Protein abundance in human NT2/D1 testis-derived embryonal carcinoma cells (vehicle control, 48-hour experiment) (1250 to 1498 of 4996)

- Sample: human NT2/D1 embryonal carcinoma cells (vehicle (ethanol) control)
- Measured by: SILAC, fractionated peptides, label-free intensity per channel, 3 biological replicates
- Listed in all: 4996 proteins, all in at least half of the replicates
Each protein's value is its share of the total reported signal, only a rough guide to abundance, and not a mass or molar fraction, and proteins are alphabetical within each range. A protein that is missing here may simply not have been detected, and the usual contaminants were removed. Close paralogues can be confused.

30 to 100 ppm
Abl interactor 1 (ABI1) [Q8IZP0]; Cytoplasmic aconitate hydratase (ACO1) [P21399]; Beta-adducin (ADD2) [P35612]; Aldehyde dehydrogenase family 16 member A1 (ALDH16A1) [Q8IZ83]; Annexin A1 (ANXA1) [P04083]; Annexin A7 (ANXA7) [P20073]; AP-1 complex subunit beta-1 (AP1B1) [Q10567]; AP-2 complex subunit alpha-2 (AP2A2) [O94973]; AP-2 complex subunit mu (AP2M1) [Q96CW1]; Amyloid-beta precursor protein (APP) [P05067]; ADP-ribosylation factor 5 (ARF5) [P84085].
ADP-ribosylation factor GTPase-activating protein 1 (ARFGAP1) [Q8N6T3]; Brefeldin A-inhibited guanine nucleotide-exchange protein 1 (ARFGEF1) [Q9Y6D6]; Rho guanine nucleotide exchange factor 2 (ARHGEF2) [Q92974]; Beta-arrestin-1 (ARRB1) [P49407]; Set1/Ash2 histone methyltransferase complex subunit ASH2 (ASH2L) [Q9UBL3]; Pre-mRNA-splicing factor SPF27 (BCAS2) [O75934]; Ribosome biogenesis protein BOP1 (BOP1) [Q14137]; eIF5-mimic protein 1 (BZW2) [Q9Y6E2]; Carbonyl reductase [NADPH] 1 (CBR1) [P16152]; PAT complex subunit CCDC47 (CCDC47) [Q96A33]; Protein CDV3 homolog (CDV3) [Q9UKY7].
Centromere protein F (CENPF) [P49454]; Rab proteins geranylgeranyltransferase component A 1 (CHM) [P24386]; Charged multivesicular body protein 4b (CHMP4B) [Q9H444]; CLIP-associating protein 1 (CLASP1) [Q7Z460]; Tetranectin (CLEC3B) [P05452]; Metal transporter CNNM3 (CNNM3) [Q8NE01]; Collagen alpha-1(XXII) chain (COL22A1) [Q8NFW1]; COP9 signalosome complex subunit 2 (COPS2) [P61201]; COP9 signalosome complex subunit 6 (COPS6) [Q7L5N1]; COP9 signalosome complex subunit 8 (COPS8) [Q99627]; Coronin-7 (CORO7) [P57737].
Cleavage and polyadenylation specificity factor subunit 1 (CPSF1) [Q10570]; Cleavage and polyadenylation specificity factor subunit 3 (CPSF3) [Q9UKF6]; Cleavage and polyadenylation specificity factor subunit 4 (CPSF4) [O95639]; Rootletin (CROCC) [Q5TZA2]; Casein kinase II subunit alpha' (CSNK2A2) [P19784]; Casein kinase II subunit beta (CSNK2B) [P67870]; Protein CutA (CUTA) [O60888]; Drebrin-like protein (DBNL) [Q9UJU6]; DDB1- and CUL4-associated factor 7 (DCAF7) [P61962]; dCTP pyrophosphatase 1 (DCTPP1) [Q9H773]; D-dopachrome decarboxylase (DDT/DDTL) [P30046].
DNA fragmentation factor subunit alpha (DFFA) [O00273]; 7-dehydrocholesterol reductase (DHCR7) [Q9UBM7]; Protein diaphanous homolog 1 (DIAPH1) [O60610]; Protein diaphanous homolog 3 (DIAPH3) [Q9NSV4]; Death-inducer obliterator 1 (DIDO1) [Q9BTC0]; Disks large homolog 1 (DLG1) [Q12959]; Dermokine (DMKN/RABIF) [Q6E0U4]; DnaJ homolog subfamily C member 9 (DNAJC9) [Q8WXX5]; Deoxyhypusine hydroxylase (DOHH) [Q9BU89]; Zinc finger protein ubi-d4 (DPF2) [Q92785]; Developmental pluripotency-associated protein 4 (DPPA4) [Q7L190].
Protein dpy-30 homolog (DPY30) [Q9C005]; Enhancer of mRNA-decapping protein 3 (EDC3) [Q96F86]; Ephrin-B1 (EFNB1) [P98172]; Eukaryotic translation initiation factor 1b (EIF1B) [O60739]; Eukaryotic translation initiation factor 3 subunit J (EIF3J) [O75822]; Eukaryotic translation initiation factor 4E (EIF4E) [P06730]; ER membrane protein complex subunit 1 (EMC1) [Q8N766]; Epoxide hydrolase 1 (EPHX1) [P07099]; ELKS/Rab6-interacting/CAST family member 1 (ERC1) [Q8IUD2]; Electron transfer flavoprotein subunit beta (ETFB) [P38117]; Exosome complex component RRP46 (EXOSC5) [Q9NQT4].
Exosome complex component RRP42 (EXOSC7) [Q15024]; Junctional adhesion molecule A (F11R) [Q9Y624]; FAS-associated factor 1 (FAF1) [Q9UNN5]; FAS-associated factor 2 (FAF2) [Q96CS3]; Protein FAM98B (FAM98B) [Q52LJ0]; FK506-binding protein 15 (FKBP15) [Q5T1M5]; Transcriptional repressor p66-alpha (GATAD2A) [Q86YP4]; Ganglioside-induced differentiation-associated protein 1-like 1 (GDAP1L1/DIAPH3) [Q96MZ0]; Rab GDP dissociation inhibitor alpha (GDI1) [P31150]; GRB10-interacting GYF protein 2 (GIGYF2) [Q6Y7W6]; Guanine nucleotide-binding protein G(s) subunit alpha isoforms short (GNAS) [P63092].
Golgin subfamily B member 1 (GOLGB1) [Q14789]; G patch domain-containing protein 4 (GPATCH4) [Q5T3I0]; Glypican-4 (GPC4) [O75487]; COP9 signalosome complex subunit 1 (GPS1) [Q13098]; Growth factor receptor-bound protein 2 (GRB2) [P62993]; General transcription factor 3C polypeptide 2 (GTF3C2) [Q8WUA4]; GTP-binding protein 4 (GTPBP4) [Q9BZE4]; Lymphoid-specific helicase (HELLS) [Q9NRZ9]; Homeodomain-interacting protein kinase 1 (HIPK1) [Q86Z02]; Heterogeneous nuclear ribonucleoprotein H2 (HNRNPH2) [P55795]; Heterogeneous nuclear ribonucleoprotein U-like protein 2 (HNRNPUL2) [Q1KMD3].
HORMA domain-containing protein 1 (HORMAD1) [Q86X24]; Putative heat shock protein HSP 90-beta 4 (HSP90AB4P) [Q58FF6]; Hsp70-binding protein 1 (HSPBP1) [Q9NZL4]; 5-hydroxytryptamine receptor 2C (HTR2C/AVIL) [P28335]; Isopentenyl-diphosphate Delta-isomerase 1 (IDI1) [Q13907]; Ras GTPase-activating-like protein IQGAP2 (IQGAP2) [Q13576]; IST1 homolog (IST1) [P53990]; Integrin alpha-6 (ITGA6) [P23229]; Lysine-specific demethylase 3B (KDM3B) [Q7LBC6]; Kinesin-like protein KIF15 (KIF15) [Q9NS87]; Importin subunit alpha-4 (KPNA3) [O00505].
Lysosome-associated membrane glycoprotein 1 (LAMP1) [P11279]; Delta(14)-sterol reductase LBR (LBR) [Q14739]; DNA ligase 3 (LIG3) [P49916]; Protein lin-7 homolog C (LIN7C) [Q9NUP9]; Putative uncharacterized protein encoded by LINC01387 (LINC01387/CEACAM8) [J3KSC0]; Lysophosphatidylcholine acyltransferase 1 (LPCAT1) [Q8NF37]; Protein LSM14 homolog A (LSM14A) [Q8ND56]; Latent-transforming growth factor beta-binding protein 4 (LTBP4/BAIAP3) [Q8N2S1]; Acyl-protein thioesterase 2 (LYPLA2) [O95372]; Microtubule-associated protein 1S (MAP1S) [Q66K74]; Dual specificity mitogen-activated protein kinase kinase 2 (MAP2K2) [P36507].
Myristoylated alanine-rich C-kinase substrate (MARCKS) [P29966]; Methionine adenosyltransferase 2 subunit beta (MAT2B) [Q9NZL9]; Mini-chromosome maintenance complex-binding protein (MCMBP) [Q9BTE3]; Methionine aminopeptidase 1 (METAP1) [P53582]; eEF1A lysine and N-terminal methyltransferase (METTL13) [Q8N6R0]; Mortality factor 4-like protein 1 (MORF4L1) [Q9UBU8]; Major histocompatibility complex class I-related protein 1 (MR1/IL37) [Q95460]; Double-strand break repair protein MRE11 (MRE11) [P49959]; MORF4 family-associated protein 1 (MRFAP1) [Q9Y605]; Cytochrome c oxidase subunit 2 (MT-CO2) [P00403]; Metallothionein-2 (MT2A) [P02795].
Nucleus accumbens-associated protein 1 (NACC1) [Q96RE7]; Alpha-soluble NSF attachment protein (NAPA) [P54920]; NBPF family member NBPF10 (NBPF10/SPDYE3) [Q6P3W6]; Nuclear cap-binding protein subunit 2 (NCBP2) [P52298]; Neurochondrin (NCDN) [Q9UBB6]; Nck-associated protein 1 (NCKAP1) [Q9Y2A7]; Nuclear receptor coactivator 5 (NCOA5) [Q9HCD5]; Natural cytotoxicity triggering receptor 2 (NCR2) [O95944]; Cytochrome c oxidase subunit NDUFA4 (NDUFA4) [O00483]; Glycylpeptide N-tetradecanoyltransferase 1 (NMT1) [P30419]; Nucleolar complex protein 4 homolog (NOC4L) [Q9BVI4].
Cancer-related nucleoside-triphosphatase (NTPCR) [Q9BSD7]; Diphosphoinositol polyphosphate phosphohydrolase 3-beta (NUDT11) [Q96G61]; Nuclear pore complex protein Nup50 (NUP50) [Q9UKX7]; Nuclear pore complex protein Nup88 (NUP88) [Q99567]; Nuclear RNA export factor 1 (NXF1) [Q9UBU9]; Prolyl 3-hydroxylase OGFOD1 (OGFOD1) [Q8N543]; UDP-N-acetylglucosamine--peptide N-acetylglucosaminyltransferase 110 kDa subunit (OGT) [O15294]; Oxysterol-binding protein 1 (OSBP) [P22059]; Oxysterol-binding protein 2 (OSBP2/CLEC18A) [Q969R2]; Prolyl 4-hydroxylase subunit alpha-1 (P4HA1) [P13674]; PRKC apoptosis WT1 regulator protein (PAWR) [Q96IZ0].
PEST proteolytic signal-containing nuclear protein (PCNP) [Q8WW12]; PDZ and LIM domain protein 7 (PDLIM7) [Q9NR12]; Sister chromatid cohesion protein PDS5 homolog B (PDS5B) [Q9NTI5]; Astrocytic phosphoprotein PEA-15 (PEA15) [Q15121]; Peroxisomal biogenesis factor 19 (PEX19) [P40855]; Prefoldin subunit 4 (PFDN4) [Q9NQP4]; Glycerol-3-phosphate phosphatase (PGP) [A6NDG6]; PHD finger-like domain-containing protein 5A (PHF5A) [Q7RTV0]; 14 kDa phosphohistidine phosphatase (PHPT1) [Q9NRX4]; Peptidyl-prolyl cis-trans isomerase NIMA-interacting 1 (PIN1) [Q13526]; Phosphatidylinositol 5-phosphate 4-kinase type-2 gamma (PIP4K2C) [Q8TBX8].
Pirin (PIR) [O00625]; 5'-3' exonuclease PLD3 (PLD3) [Q8IV08]; Pleckstrin homology domain-containing family G member 5 (PLEKHG5) [O94827]; Pleiotropic regulator 1 (PLRG1) [O43660]; DNA polymerase alpha catalytic subunit (POLA1) [P09884]; Polymerase delta-interacting protein 3 (POLDIP3) [Q9BY77]; DNA-directed RNA polymerases I and III subunit RPAC1 (POLR1C) [O15160]; DNA-directed RNA polymerase II subunit RPB3 (POLR2C) [P19387]; Peptidyl-prolyl cis-trans isomerase D (PPID) [Q08752]; Peptidyl-prolyl cis-trans isomerase-like 4 (PPIL4) [Q8WUA2]; Serine/threonine-protein phosphatase 4 catalytic subunit (PPP4C) [P60510].
Serine/threonine-protein phosphatase 5 (PPP5C) [P53041]; Phosphoribosyl pyrophosphate synthase-associated protein 2 (PRPSAP2) [O60256]; Tyrosine-protein phosphatase non-receptor type 12 (PTPN12) [Q05209]; Ras-related protein Rab-10 (RAB10) [P61026]; Ras-related protein Rab-21 (RAB21) [Q9UL25]; Ras-related protein Rab-3B (RAB3B) [P20337]; Rab3 GTPase-activating protein non-catalytic subunit (RAB3GAP2) [Q9H2M9]; DNA repair protein RAD50 (RAD50) [Q92878]; mRNA export factor RAE1 (RAE1) [P78406]; RNA-binding protein with multiple splicing (RBPMS) [Q93062]; Replication factor C subunit 2 (RFC2) [P35250].
Replication protein A 14 kDa subunit (RPA3) [P35244]; Regulation of nuclear pre-mRNA domain-containing protein 1B (RPRD1B) [Q9NQG5]; RNA polymerase I-specific transcription initiation factor RRN3 (RRN3) [Q9NYV6]; Ribosome biogenesis regulatory protein homolog (RRS1) [Q15050]; Reticulon-3 (RTN3) [O95197]; Protein S100-A13 (S100A13) [Q99584]; Deoxynucleoside triphosphate triphosphohydrolase SAMHD1 (SAMHD1) [Q9Y3Z3]; Sorting and assembly machinery component 50 homolog (SAMM50) [Q9Y512]; U4/U6.U5 tri-snRNP-associated protein 1 (SART1) [O43290]; Ribosome maturation protein SBDS (SBDS) [Q9Y3A5]; Secretory carrier-associated membrane protein 3 (SCAMP3) [O14828].
Sec1 family domain-containing protein 1 (SCFD1) [Q8WVM8]; Paired amphipathic helix protein Sin3a (SIN3A) [Q96ST3]; Superkiller complex protein 8 (SKIC8) [Q9GZS3]; Synaptic vesicular amine transporter (SLC18A2) [Q05940]; Mitochondrial adenyl nucleotide antiporter SLC25A24 (SLC25A24) [Q6NUK1]; Mitoferrin-1 (SLC25A37) [Q9NYZ2]; Small nuclear ribonucleoprotein E (SNRPE) [P62304]; Sorting nexin-2 (SNX2) [O60749]; Sorting nexin-5 (SNX5) [Q9Y5X3]; Sorting nexin-6 (SNX6) [Q9UNH7]; Protein SON (SON) [P18583].
Sorbitol dehydrogenase (SORD) [Q00796]; Spermatogenesis-associated serine-rich protein 2 (SPATS2) [Q86XZ4]; Splicing regulatory glutamine/lysine-rich protein 1 (SREK1) [Q8WXA9]; Sorcin (SRI) [P30626]; Signal recognition particle subunit SRP54 (SRP54) [P61011]; Serine/arginine-rich splicing factor 10 (SRSF10) [O75494]; Signal transducer and activator of transcription 3 (STAT3) [P40763]; Serine/threonine-protein kinase 26 (STK26) [Q9P289]; Spermatid perinuclear RNA-binding protein (STRBP) [Q96SI9]; Small ubiquitin-related modifier 1 (SUMO1) [P63165]; Surfeit locus protein 4 (SURF4) [O15260].
Switch-associated protein 70 (SWAP70) [Q9UH65]; Tubulin-folding cofactor B (TBCB) [Q99426]; F-box-like/WD repeat-containing protein TBL1XR1 (TBL1XR1) [Q9BZK7]; FAST kinase domain-containing protein 4 (TBRG4) [Q969Z0]; Very-long-chain enoyl-CoA reductase (TECR) [Q9NZ01]; Testis-expressed protein 10 (TEX10) [Q9NXF1]; Alpha-globin transcription factor CP2 (TFCP2) [Q12800]; Mitochondrial import inner membrane translocase subunit Tim13 (TIMM13) [Q9Y5L4]; Tight junction protein 1 (TJP1) [Q07157]; Transducin-like enhancer protein 3 (TLE3) [Q04726]; Transmembrane 9 superfamily member 2 (TM9SF2) [Q99805].
Transmembrane protein 43 (TMEM43) [Q9BTV4]; Tropomodulin-3 (TMOD3) [Q9NYL9]; Mitochondrial import receptor subunit TOM22 homolog (TOMM22) [Q9NS69]; Tripeptidyl-peptidase 1 (TPP1) [O14773]; Tripartite motif-containing protein 16 (TRIM16) [O95361]; Tripartite motif-containing protein 2 (TRIM2) [Q9C040]; E3 ubiquitin-protein ligase TRIP12 (TRIP12) [Q14669]; tRNA (guanine(26)-N(2))-dimethyltransferase (TRMT1) [Q9NXH9]; tRNA (guanine(27)-N(2))-dimethyltransferase (TRMT1L) [Q7Z2T5]; Translin-associated protein X (TSNAX) [Q99598]; Tetratricopeptide repeat protein 4 (TTC4) [O95801].
Thymidylate synthase (TYMS) [P04818]; Ubiquitin-like modifier-activating enzyme 6 (UBA6) [A0AVT1]; Ubiquitin-conjugating enzyme E2 C (UBE2C) [O00762]; Ubiquitin conjugation factor E4 B (UBE4B) [O95155]; Ubiquilin-4 (UBQLN4) [Q9NRR5]; Ubiquitin carboxyl-terminal hydrolase isozyme L3 (UCHL3) [P15374]; Protein unc-119 homolog B (UNC119B) [A6NIH7]; Ubiquitin carboxyl-terminal hydrolase 24 (USP24) [Q9UPU5]; Ubiquitin carboxyl-terminal hydrolase 28 (USP28) [Q96RU2]; Small subunit processome component 20 homolog (UTP20) [O75691]; Prefoldin subunit 3 (VBP1) [P61758].
Vacuolar protein sorting-associated protein 45 (VPS45) [Q9NRW7]; WD repeat-containing protein 43 (WDR43) [Q15061]; Zinc finger CCCH-type antiviral protein 1 (ZC3HAV1) [Q7Z2W4]; DBIRD complex subunit ZNF326 (ZNF326) [Q5BKZ1]; Zinc finger protein 638 (ZNF638) [Q14966]; Zinc finger Ran-binding domain-containing protein 2 (ZRANB2) [O95218]; Centromere/kinetochore protein zw10 homolog (ZW10) [O43264].